**Myc proto-oncogene protein (Myc) in Mus musculus**

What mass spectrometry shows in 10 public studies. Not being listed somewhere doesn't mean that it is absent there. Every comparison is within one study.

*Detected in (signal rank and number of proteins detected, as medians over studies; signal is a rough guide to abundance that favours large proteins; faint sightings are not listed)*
- CD8+ T cells; #5300 of 7900 (1 study)

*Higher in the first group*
- CD19+ B cells sorted from lymph nodes of adult C57BL/6 mice | LPS and IL-4 (24 h) vs naive | quantified only in LPS + IL-4 (n=3)
- B cells purified from lymph nodes of adult C57BL/6 mice | anti-IgM + anti-CD40 (40 h) vs naive | quantified only in IgM + CD40 (n=3)
- primary CD4+ T cells from mice transduced with an empty vector | CD3/CD28 activation for 24 h vs non-stimulated, empty vector | quantified only in Control 24 h (n=4)
- primary CD4+ T cells from mice transduced with an empty vector | CD3/CD28 activation for 48 h vs non-stimulated, empty vector | quantified only in Control 48 h (n=4)
- CD8+ T cells from wild-type mice | CD3/CD28 stimulation for 48 h vs not stimulated, Foxk1 knockout | quantified only in KO 48 h (n=4)
- mouse embryonic fibroblasts and early iPSC colonies during reprogramming with Yamanaka factors | CYLD-deficient vs wild-type, day 3 of reprogramming | 1.7x (n=3)
- mouse embryonic fibroblasts and early iPSC colonies during reprogramming with Yamanaka factors | CYLD-deficient vs wild-type, day 4 of reprogramming | 2.7x (n=3)
- mouse embryonic fibroblasts and early iPSC colonies during reprogramming with Yamanaka factors | day 3 vs day 0 of reprogramming, wild-type | quantified only in WT day 3 (n=3)
- mouse embryonic fibroblasts and early iPSC colonies during reprogramming with Yamanaka factors | day 3 vs day 0 of reprogramming, CYLD-deficient | quantified only in KO day 3 (n=3)

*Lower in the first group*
- splenic follicular B cells from mice, sorted and activated in culture with anti-IgM and IL-4 for 24 h | Myc knockout vs control | quantified only in Control (n=3)
- mouse EPP2 pancreatic cancer cells with doxycycline-induced Cas9 | Ctu1 knockout vs control, both with 50 nM rapamycin | 1.6x (n=5)
- mouse EPP2 pancreatic cancer cells with doxycycline-induced Cas9 | Elp3 knockout vs control, both with 50 nM rapamycin | 1.9x (n=5)
- mouse EPP2 pancreatic cancer cells with doxycycline-induced Cas9 | 50 nM rapamycin (40 h) vs DMSO in Elp3 knockout cells | 1.7x (n=5)

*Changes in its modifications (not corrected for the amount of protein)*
- S179 phosphorylation (P01108): ULK1/ULK2 double knockout mouse embryonic fibroblasts | HBSS starvation (1 h) vs fed DMEM, in ULK1-re-expressing cells | 4.4x lower (n=5)
- S308 phosphorylation (P01108): ULK1/ULK2 double knockout mouse embryonic fibroblasts | HBSS starvation (1 h) vs fed DMEM, in ULK1-re-expressing cells | 6.1x lower (n=5)
- S77 phosphorylation (P01108): ULK1/ULK2 double knockout mouse embryonic fibroblasts | HBSS starvation (1 h) vs fed DMEM, in ULK1-re-expressing cells | 14x lower (n=5)
- S77 phosphorylation (P01108): mouse embryonic stem cells grown in SILAC medium | etoposide (0.5 µM, 4 h) vs untreated | 2.7x lower (n=2)
- S77 phosphorylation (P01108): mouse NIH3T3 cell clones stably expressing human Erk1 | BVD-523 vs no inhibitor, Erk1 R84S, day 3 | 3.4x lower (n=3)
- T73 phosphorylation (P01108): ULK1/ULK2 double knockout mouse embryonic fibroblasts | HBSS starvation (1 h) vs fed DMEM, in ULK1-re-expressing cells | 4x lower (n=5)
- T73 phosphorylation (P01108): mouse embryonic stem cells grown in SILAC medium | etoposide (0.5 µM, 4 h) vs untreated | 2.8x lower (n=2)
- T73 phosphorylation (P01108): Erk1-knockout, Erk2-null mouse embryonic stem cells expressing analogue-sensitive Erk2 Q103A and inducible cRAF-ErT2 | 4OHT induction of cRAF-ErT2 (2 h) vs non-induced, both with DMSO | 1.3x higher (n=3)